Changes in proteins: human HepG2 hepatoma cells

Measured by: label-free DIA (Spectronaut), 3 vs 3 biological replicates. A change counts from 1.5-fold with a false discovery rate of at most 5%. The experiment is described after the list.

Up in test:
Growth/differentiation factor 15 (GDF15): 17-fold, 3/3 agree; Ectoderm-neural cortex protein 1 (ENC1): 15-fold, 3/3 agree; HMG box transcription factor BBX (BBX): 7.6-fold, 3/3 agree; Plasminogen activator inhibitor 1 (SERPINE1): 6.3-fold, 3/3 agree; Homeobox protein MIXL1 (MIXL1): 6.2-fold, 3/3 agree; Transcription factor Jun (JUN): 5.2-fold, 3/3 agree; CCN family member 2 (CCN2): 5.1-fold, 3/3 agree; Fos-related antigen 2 (FOSL2): 3.9-fold, 3/3 agree.
Phosphoenolpyruvate carboxykinase, cytosolic [GTP] (PCK1): 3.6-fold, 3/3 agree; CCAAT/enhancer-binding protein beta (CEBPB): 3.3-fold, 3/3 agree; Sodium-dependent phosphate transporter 1 (SLC20A1): 3.1-fold, 3/3 agree; Transcription factor JunD (JUND): 3-fold, 3/3 agree; Tuftelin (TUFT1): 3-fold, 3/3 agree; Protein FAM53C (FAM53C): 3-fold, 3/3 agree; Cyclin-dependent kinase inhibitor 1 (CDKN1A): 2.8-fold, 3/3 agree; Kelch-like protein 21 (KLHL21): 2.8-fold, 3/3 agree.
Rho-related GTP-binding protein RhoB (RHOB): 2.6-fold, 3/3 agree; Induced myeloid leukemia cell differentiation protein Mcl-1 (MCL1): 2.6-fold, 3/3 agree; 3-hydroxy-3-methylglutaryl-coenzyme A reductase (HMGCR): 2.5-fold, 3/3 agree; mRNA decay activator protein ZFP36L1 (ZFP36L1): 2.5-fold, 3/3 agree; Patatin-like phospholipase domain-containing protein 2 (PNPLA2): 2.5-fold, 3/3 agree; mRNA decay activator protein ZFP36L2 (ZFP36L2): 2.4-fold, 3/3 agree; Phosphatidylinositol 3-kinase C2 domain-containing subunit gamma (PIK3C2G): 2.4-fold, 3/3 agree; Zinc finger protein 703 (ZNF703): 2.4-fold, 3/3 agree.
Arginine/serine-rich protein 1 (RSRP1): 2.4-fold, 3/3 agree; Cytoplasmic polyadenylation element-binding protein 4 (CPEB4): 2.3-fold, 3/3 agree; Dual specificity protein kinase CLK1 (CLK1): 2.3-fold, 3/3 agree; Metallothionein-1F (MT1F): 2.2-fold, 3/3 agree; Bromodomain-containing protein 2 (BRD2): 2.2-fold, 3/3 agree; Sequestosome-1 (SQSTM1): 2.2-fold, 3/3 agree; BAR/IMD domain-containing adapter protein 2 (BAIAP2): 2.1-fold, 3/3 agree; Microtubule-associated protein 1 light chain 3 beta 2 (MAP1LC3B2/MAP1LC3B): 2.1-fold, 3/3 agree.
Metal transporter CNNM4 (CNNM4): 2.1-fold, 3/3 agree; Cyclin-dependent kinase 11A (CDK11A): 2.1-fold, 3/3 agree; Tubulin beta-4A chain (TUBB4A): 2.1-fold, 3/3 agree; Neuroserpin (SERPINI1): 2-fold, 3/3 agree; Plasmanylethanolamine desaturase 1 (PEDS1): 2-fold, 3/3 agree; Thrombospondin-1 (THBS1): 2-fold, 3/3 agree; Cysteine and glycine-rich protein 2 (CSRP2): 1.9-fold, 3/3 agree; Solute carrier family 25 member 33 (SLC25A33): 1.9-fold, 3/3 agree.
Spermine oxidase (SMOX): 1.9-fold, 3/3 agree; Mitochondrial adenyl nucleotide antiporter SLC25A25 (SLC25A25): 1.8-fold, 3/3 agree; Sestrin-2 (SESN2): 1.8-fold, 3/3 agree; Sodium/hydrogen exchanger 1 (SLC9A1): 1.8-fold, 3/3 agree; Calcium-binding protein 7 (CABP7): 1.7-fold, 3/3 agree; Periplakin (PPL): 1.6-fold, 3/3 agree; 3'-5' exoribonuclease HELZ2 (HELZ2): 1.6-fold, 3/3 agree; 5-aminolevulinate synthase, non-specific, mitochondrial (ALAS1): 1.6-fold, 3/3 agree.
E3 SUMO-protein ligase CBX4 (CBX4): 1.6-fold, 3/3 agree; Nuclear factor interleukin-3-regulated protein (NFIL3): 1.6-fold, 3/3 agree; Histone H1.10 (H1-10): 1.6-fold, 3/3 agree; Sulfiredoxin-1 (SRXN1): 1.6-fold, 3/3 agree; Kelch repeat and BTB domain-containing protein 8 (KBTBD8): 1.6-fold, 3/3 agree; Bisphosphoglycerate mutase (BPGM): 1.6-fold, 3/3 agree; HIG1 domain family member 2A, mitochondrial (HIGD2A): 1.6-fold, 3/3 agree; Interferon-related developmental regulator 1 (IFRD1): 1.5-fold, 3/3 agree.
Sodium/myo-inositol cotransporter (SLC5A3): 1.5-fold, 3/3 agree; Proprotein convertase subtilisin/kexin type 9 (PCSK9): 1.5-fold, 3/3 agree; Rhophilin-2 (RHPN2): 1.5-fold, 3/3 agree.

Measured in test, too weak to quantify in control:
GTP-binding protein RAD (RRAD): 3/3 replicates; Activity-regulated cytoskeleton-associated protein (ARC): 3/3 replicates; Cyclic AMP-dependent transcription factor ATF-3 (ATF3): 3/3 replicates; Complement C1r subcomponent (C1R): 3/3 replicates; Nuclear receptor subfamily 4immunitygroup A member 1 (NR4A1): 3/3 replicates; Early growth response protein 1 (EGR1): 3/3 replicates; Tribbles homolog 1 (TRIB1): 3/3 replicates; Radiation-inducible immediate-early gene IEX-1 (IER3): 3/3 replicates; ETS translocation variant 5 (ETV5): 3/3 replicates; Tumor protein p53-inducible nuclear protein 2 (TP53INP2): 3/3 replicates; ETS-related transcription factor Elf-3 (ELF3): 3/3 replicates; DNA damage-inducible transcript 4 protein (DDIT4): 3/3 replicates; Cysteine/serine-rich nuclear protein 1 (CSRNP1): 3/3 replicates; Transcription factor HES-1 (HES1): 3/3 replicates.
Protein c-Fos (FOS): 3/3 replicates; Protein phosphatase Mn(2+)-dependent 1K (PPM1K): 3/3 replicates; Grainyhead-like protein 1 homolog (GRHL1): 3/3 replicates; Growth arrest and DNA damage-inducible protein GADD45 beta (GADD45B): 3/3 replicates.

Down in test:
Ubiquitin D (UBD): 7-fold, 2/2 agree; Testis-specific Y-encoded-like protein 4 (TSPYL4): 7-fold, 2/2 agree; APC membrane recruitment protein 1 (AMER1): 5.7-fold, 2/2 agree; Protein SHQ1 homolog (SHQ1): 5.1-fold, 3/3 agree; Transmembrane protein 59 (TMEM59): 4.7-fold, 3/3 agree; Krueppel-like factor 13 (KLF13): 4.5-fold, 3/3 agree; Cyclic AMP-responsive element-binding protein 3-like protein 3 (CREB3L3): 4.2-fold, 2/2 agree; MARVEL domain-containing protein 2 (MARVELD2): 4.1-fold, 3/3 agree; Activin receptor type-1B (ACVR1B): 4.1-fold, 3/3 agree; Glycerol-3-phosphate acyltransferase 1, mitochondrial (GPAM): 4-fold, 3/3 agree; Thiosulfate sulfurtransferase/rhodanese-like domain-containing protein 2 (TSTD2): 3.9-fold, 3/3 agree; Myb/SANT-like DNA-binding domain-containing protein 2 (MSANTD2): 3.9-fold, 3/3 agree.
MORF4 family-associated protein 1 (MRFAP1): 3.7-fold, 3/3 agree; SH3 domain-binding protein 5-like (SH3BP5L): 3.4-fold, 2/2 agree; Polycomb group protein ASXL1 (ASXL1): 3.1-fold, 3/3 agree; E3 ubiquitin-protein ligase rififylin (RFFL): 3.1-fold, 3/3 agree; Scm-like with four MBT domains protein 1 (SFMBT1): 3.1-fold, 3/3 agree; Pituitary homeobox 1 (PITX1): 3-fold, 3/3 agree; Baculoviral IAP repeat-containing protein 5 (BIRC5): 3-fold, 2/2 agree; UAP56-interacting factor (FYTTD1): 2.9-fold, 3/3 agree; Lck-interacting transmembrane adapter 1 (LIME1): 2.8-fold, 3/3 agree; Ubl carboxyl-terminal hydrolase 18 (USP18): 2.7-fold, 3/3 agree; SIN3-HDAC complex-associated factor (SINHCAF): 2.6-fold, 3/3 agree; Centromere protein R (ITGB3BP): 2.6-fold, 3/3 agree.
G protein-coupled receptor kinase 6 (GRK6): 2.6-fold, 3/3 agree; Krueppel-like factor 3 (KLF3): 2.6-fold, 3/3 agree; Kelch-like protein 42 (KLHL42): 2.5-fold, 3/3 agree; Transcription factor Sp5 (SP5): 2.5-fold, 3/3 agree; Diphthine methyltransferase (DPH7): 2.5-fold, 3/3 agree; Lipoyl synthase, mitochondrial (LIAS): 2.5-fold, 3/3 agree; Aftiphilin (AFTPH): 2.4-fold, 3/3 agree; Required for drug-induced death protein 1 (C1orf115): 2.4-fold, 2/2 agree; Leucine-rich repeat-containing G-protein coupled receptor 5 (LGR5): 2.4-fold, 3/3 agree; Ubiquitin-conjugating enzyme E2 C (UBE2C): 2.4-fold, 3/3 agree; Protein N-terminal glutamine amidohydrolase (NTAQ1): 2.4-fold, 3/3 agree; T-cell antigen CD7 (CD7): 2.4-fold, 3/3 agree.
Serine/threonine-protein kinase N3 (PKN3): 2.4-fold, 3/3 agree; AF4/FMR2 family member 1 (AFF1): 2.4-fold, 3/3 agree; BCL2/adenovirus E1B 19 kDa protein-interacting protein 3 (BNIP3): 2.4-fold, 3/3 agree; Glucose-induced degradation protein 8 homolog (GID8): 2.4-fold, 3/3 agree; Zinc finger protein 444 (ZNF444): 2.3-fold, 3/3 agree; Gap junction beta-1 protein (GJB1): 2.3-fold, 3/3 agree; Zinc finger protein 580 (ZNF580): 2.3-fold, 2/2 agree; Anthrax toxin receptor 1 (ANTXR1): 2.3-fold, 2/2 agree; UBX domain-containing protein 2A (UBXN2A): 2.3-fold, 3/3 agree; 2'-5'-oligoadenylate synthase 1 (OAS1): 2.2-fold, 3/3 agree; E3 ubiquitin-protein ligase Praja-2 (PJA2): 2.2-fold, 3/3 agree; Mediator of RNA polymerase II transcription subunit 11 (MED11): 2.2-fold, 3/3 agree.
Small leucine-rich protein 1 (SMLR1): 2.2-fold, 3/3 agree; Corticosteroid-binding globulin (SERPINA6): 2.2-fold, 3/3 agree; Sperm-associated antigen 1 (SPAG1): 2.2-fold, 3/3 agree; ETS translocation variant 3 (ETV3): 2.2-fold, 3/3 agree; Glucose-induced degradation protein 4 homolog (GID4): 2.2-fold, 3/3 agree; Bone morphogenetic protein receptor type-1A (BMPR1A): 2.2-fold, 2/2 agree; G-protein coupled receptor family C group 5 member C (GPRC5C): 2.2-fold, 3/3 agree; Trinucleotide repeat-containing gene 18 protein (TNRC18): 2.1-fold, 3/3 agree; Pre-rRNA-processing protein TSR2 homolog (TSR2): 2.1-fold, 3/3 agree; Collagen alpha-1(II) chain (COL2A1): 2.1-fold, 3/3 agree; Beta-1,4-galactosyltransferase 5 (B4GALT5): 2.1-fold, 3/3 agree; Follistatin (FST): 2.1-fold, 2/2 agree.
Zinc finger CCCH domain-containing protein 3 (ZC3H3): 2.1-fold, 2/2 agree; Spindlin interactor and repressor of chromatin-binding protein (SPINDOC): 2.1-fold, 3/3 agree; Ephrin-A1 (EFNA1): 2.1-fold, 3/3 agree; Zinc finger and SCAN domain-containing protein 25 (ZSCAN25): 2.1-fold, 3/3 agree; Interferon gamma receptor 1 (IFNGR1): 2.1-fold, 3/3 agree; Mitotic checkpoint serine/threonine-protein kinase BUB1 (BUB1): 2.1-fold, 3/3 agree; Mediator of RNA polymerase II transcription subunit 28 (MED28): 2.1-fold, 3/3 agree; Rho GTPase-activating protein 19 (ARHGAP19): 2.1-fold, 3/3 agree; Claspin (CLSPN): 2.1-fold, 3/3 agree; M-phase inducer phosphatase 3 (CDC25C): 2.1-fold, 3/3 agree; GPN-loop GTPase 2 (GPN2): 2-fold, 3/3 agree; Na(+)/dicarboxylate cotransporter 3 (SLC13A3): 2-fold, 2/2 agree.
Zinc finger protein 264 (ZNF264): 2-fold, 3/3 agree; Vacuolar protein sorting-associated protein 37C (VPS37C): 2-fold, 3/3 agree; Phosphatidylinositol-3,5-bisphosphate 3-phosphatase MTMR4 (MTMR4): 2-fold, 3/3 agree; Small integral membrane protein 26 (SMIM26): 2-fold, 3/3 agree; TGF-beta receptor type-2 (TGFBR2): 2-fold, 3/3 agree; Seizure 6-like protein 2 (SEZ6L2): 2-fold, 3/3 agree; E3 ubiquitin-protein ligase RFWD3 (RFWD3): 1.9-fold, 3/3 agree; Caspase recruitment domain-containing protein 10 (CARD10): 1.9-fold, 3/3 agree; Kallistatin (SERPINA4): 1.9-fold, 3/3 agree; Endonuclease III-like protein 1 (NTHL1): 1.9-fold, 3/3 agree; Aurora kinase A (AURKA): 1.9-fold, 3/3 agree; Mitochondrial outer membrane protein SLC25A46 (SLC25A46): 1.9-fold, 3/3 agree.
Serine/threonine-protein kinase PLK1 (PLK1): 1.9-fold, 3/3 agree; Mitochondrial import inner membrane translocase subunit Tim8 B (TIMM8B): 1.9-fold, 3/3 agree; Proline-rich protein 11 (PRR11): 1.9-fold, 3/3 agree; Cell division cycle protein 20 homolog (CDC20): 1.9-fold, 3/3 agree; Adiponectin receptor protein 1 (ADIPOR1): 1.9-fold, 3/3 agree; AP-1 complex-associated regulatory protein (AP1AR): 1.9-fold, 3/3 agree; Protein CREG1 (CREG1): 1.9-fold, 3/3 agree; Carbohydrate sulfotransferase 13 (CHST13): 1.8-fold, 3/3 agree; T-complex protein 11-like protein 1 (TCP11L1): 1.8-fold, 3/3 agree; Semaphorin-4C (SEMA4C): 1.8-fold, 3/3 agree; VPS10 domain-containing receptor SorCS1 (SORCS1): 1.8-fold, 3/3 agree; Zinc finger protein 93 (ZNF93): 1.8-fold, 2/2 agree.
Nucleobindin-1 (NUCB1): 1.8-fold, 3/3 agree; DNA-directed RNA polymerase II subunit RPB9 (POLR2I): 1.8-fold, 3/3 agree; Galectin-2 (LGALS2): 1.8-fold, 3/3 agree; RNA-binding protein 41 (RBM41): 1.8-fold, 3/3 agree; Receptor-type tyrosine-protein phosphatase S (PTPRS): 1.8-fold, 3/3 agree; Cytoskeleton-associated protein 2-like (CKAP2L): 1.8-fold, 3/3 agree; Interleukin-6 receptor subunit beta (IL6ST): 1.8-fold, 3/3 agree; Holliday junction recognition protein (HJURP): 1.8-fold, 3/3 agree; Ankyrin repeat and SOCS box protein 3 (ASB3): 1.8-fold, 3/3 agree; Coiled-coil domain-containing protein 28A (CCDC28A): 1.8-fold, 3/3 agree; Zinc finger and SCAN domain-containing protein 26 (ZSCAN26): 1.8-fold, 3/3 agree; Small kinetochore-associated protein (KNSTRN): 1.8-fold, 3/3 agree.
Transcriptional regulator Kaiso (ZBTB33): 1.8-fold, 3/3 agree; Ceramide synthase 1 (CERS1): 1.8-fold, 3/3 agree; Ribulose-phosphate 3-epimerase (RPE): 1.8-fold, 3/3 agree; Ribosomal RNA processing protein 36 homolog (RRP36): 1.8-fold, 3/3 agree; Signal peptide peptidase-like 2B (SPPL2B): 1.8-fold, 3/3 agree; Poly(A) polymerase gamma (PAPOLG): 1.8-fold, 3/3 agree; CCAAT/enhancer-binding protein delta (CEBPD): 1.8-fold, 3/3 agree; Protein fantom (RPGRIP1L): 1.7-fold, 3/3 agree; Protein MIS12 homolog (MIS12): 1.7-fold, 3/3 agree; Kelch repeat and BTB domain-containing protein 7 (KBTBD7): 1.7-fold, 3/3 agree; COMM domain-containing protein 9 (COMMD9): 1.7-fold, 3/3 agree; Fas apoptotic inhibitory molecule 1 (FAIM): 1.7-fold, 3/3 agree.
Acyl-CoA 6-desaturase (FADS2): 1.7-fold, 3/3 agree; Pleckstrin homology domain-containing family A member 1 (PLEKHA1): 1.7-fold, 3/3 agree; ZZ-type zinc finger-containing protein 3 (ZZZ3): 1.7-fold, 3/3 agree; Ataxin-1-like (ATXN1L): 1.7-fold, 3/3 agree; Treslin (TICRR): 1.7-fold, 3/3 agree; Dual specificity protein kinase TTK (TTK): 1.7-fold, 3/3 agree; Immunoglobulin superfamily DCC subclass member 3 (IGDCC3): 1.7-fold, 3/3 agree; Fractalkine (CX3CL1): 1.7-fold, 3/3 agree; Protein N-terminal asparagine amidohydrolase (NTAN1): 1.7-fold, 3/3 agree; AMMECR1-like protein (AMMECR1L): 1.7-fold, 3/3 agree; C4b-binding protein alpha chain (C4BPA): 1.7-fold, 3/3 agree; ETS-related transcription factor Elf-2 (ELF2): 1.7-fold, 3/3 agree.
E3 ubiquitin-protein ligase RNF220 (RNF220): 1.7-fold, 3/3 agree; Caspase-2 (CASP2): 1.7-fold, 3/3 agree; Charged multivesicular body protein 4c (CHMP4C): 1.7-fold, 3/3 agree; Phosphatidylinositol 4-phosphate 5-kinase type-1 alpha (PIP5K1A): 1.7-fold, 3/3 agree; Cerebellar degeneration-related protein 2 (CDR2): 1.7-fold, 3/3 agree; NFU1 iron-sulfur cluster scaffold homolog, mitochondrial (NFU1): 1.7-fold, 3/3 agree; DNA-binding protein RFX7 (RFX7): 1.7-fold, 3/3 agree; Retinoic acid receptor responder protein 2 (RARRES2): 1.7-fold, 3/3 agree; Transcription factor E2F6 (E2F6): 1.7-fold, 3/3 agree; Doublecortin domain-containing protein 2 (DCDC2): 1.7-fold, 3/3 agree; Transcription initiation factor TFIID subunit 7 (TAF7): 1.7-fold, 3/3 agree; Leucine-rich repeat protein 1 (LRR1): 1.7-fold, 3/3 agree.
Cochlin (COCH): 1.7-fold, 3/3 agree; Eukaryotic elongation factor 2 kinase (EEF2K): 1.7-fold, 3/3 agree; Partner and localizer of BRCA2 (PALB2): 1.6-fold, 3/3 agree; Transcription factor E2F4 (E2F4): 1.6-fold, 3/3 agree; Protein S100-A11 (S100A11): 1.6-fold, 3/3 agree; Semaphorin-6B (SEMA6B): 1.6-fold, 3/3 agree; Desmocollin-2 (DSC2): 1.6-fold, 3/3 agree; RNA polymerase I-specific transcription initiation factor RRN3 (RRN3): 1.6-fold, 3/3 agree; Melanoma-associated antigen D4 (MAGED4): 1.6-fold, 3/3 agree; Protein NOXP20 (FAM114A1): 1.6-fold, 3/3 agree; Sentrin-specific protease 7 (SENP7): 1.6-fold, 3/3 agree; Cyclin-dependent kinase 4 (CDK4): 1.6-fold, 3/3 agree.
Borealin (CDCA8): 1.6-fold, 3/3 agree; Leucine-rich repeat-containing protein 42 (LRRC42): 1.6-fold, 3/3 agree; Tetraspanin-13 (TSPAN13): 1.6-fold, 3/3 agree; Protein ecdysoneless homolog (ECD): 1.6-fold, 3/3 agree; Carboxypeptidase N subunit 2 (CPN2): 1.6-fold, 3/3 agree; Coiled-coil domain-containing protein 138 (CCDC138): 1.6-fold, 3/3 agree; Growth factor receptor-bound protein 7 (GRB7): 1.6-fold, 3/3 agree; Protein lifeguard 3 (TMBIM1): 1.6-fold, 3/3 agree; NHS-like protein 3 (NHSL3): 1.6-fold, 3/3 agree; Megakaryocyte-associated tyrosine-protein kinase (MATK): 1.6-fold, 3/3 agree; Sentrin-specific protease 6 (SENP6): 1.6-fold, 3/3 agree; Proprotein convertase subtilisin/kexin type 6 (PCSK6): 1.6-fold, 3/3 agree.
Dipeptidase 1 (DPEP1): 1.6-fold, 3/3 agree; Proton-transporting V-type ATPase complex assembly regulator TMEM9 (TMEM9): 1.6-fold, 3/3 agree; Centromere protein N (CENPN): 1.6-fold, 3/3 agree; MAP kinase-activated protein kinase 2 (MAPKAPK2): 1.6-fold, 3/3 agree; SHC SH2 domain-binding protein 1 (SHCBP1): 1.6-fold, 3/3 agree; Protein mono-ADP-ribosyltransferase PARP14 (PARP14): 1.5-fold, 3/3 agree; Probable helicase senataxin (SETX): 1.5-fold, 3/3 agree; Fizzy-related protein homolog (FZR1): 1.5-fold, 3/3 agree; E3 ubiquitin-protein ligase RNF169 (RNF169): 1.5-fold, 3/3 agree; Cyclic AMP-responsive element-binding protein 3-like protein 2 (CREB3L2): 1.5-fold, 3/3 agree; Mastermind-like protein 1 (MAML1): 1.5-fold, 2/2 agree; Phytanoyl-CoA dioxygenase, peroxisomal (PHYH): 1.5-fold, 3/3 agree.
Mitochondrial fission regulator 2 (MTFR2): 1.5-fold, 3/3 agree; Mothers against decapentaplegic homolog 3 (SMAD3): 1.5-fold, 3/3 agree; Zinc finger X-chromosomal protein (ZFX): 1.5-fold, 3/3 agree; E3 ubiquitin-protein ligase RNF149 (RNF149): 1.5-fold, 3/3 agree; Cyclin-dependent kinase inhibitor 1B (CDKN1B): 1.5-fold, 3/3 agree; B-cell CLL/lymphoma 9-like protein (BCL9L): 1.5-fold, 3/3 agree; Complement component 1 Q subcomponent-binding protein, mitochondrial (C1QBP): 1.5-fold, 3/3 agree; Guanine nucleotide exchange factor DBS (MCF2L): 1.5-fold, 3/3 agree; Kinetochore protein Nuf2 (NUF2): 1.5-fold, 3/3 agree; Kinesin-like protein KIF20A (KIF20A): 1.5-fold, 3/3 agree; Polycomb group RING finger protein 5 (PCGF5): 1.5-fold, 3/3 agree; Frataxin, mitochondrial (FXN): 1.5-fold, 3/3 agree.
Beta-klotho (KLB): 1.5-fold, 3/3 agree; Natural resistance-associated macrophage protein 2 (SLC11A2): 1.5-fold, 3/3 agree; E3 ubiquitin-protein ligase UHRF1 (UHRF1): 1.5-fold, 3/3 agree; Desmoglein-2 (DSG2): 1.5-fold, 3/3 agree; Homeobox-containing protein 1 (HMBOX1): 1.5-fold, 3/3 agree; DDB1- and CUL4-associated factor 13 (DCAF13): 1.5-fold, 3/3 agree; Kinesin-like protein KIF18B (KIF18B): 1.5-fold, 3/3 agree.

The comparison: acetaminophen vs DMSO vehicle. HepG2 hepatoma cells were treated with acetaminophen (APAP) for 6 h and compared with cells given the DMSO vehicle. Acetaminophen is a common analgesic; in liver cells part of it is converted to a reactive metabolite that can deplete glutathione and cause stress.

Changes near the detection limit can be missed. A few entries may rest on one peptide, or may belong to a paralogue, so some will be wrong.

The rises are dominated by the stress cytokine GDF15 and by short-lived immediate-early regulators such as EGR1, NR4A1, ATF3, JUN, FOSL2 and IER3, several of which were not detected in vehicle-treated cells.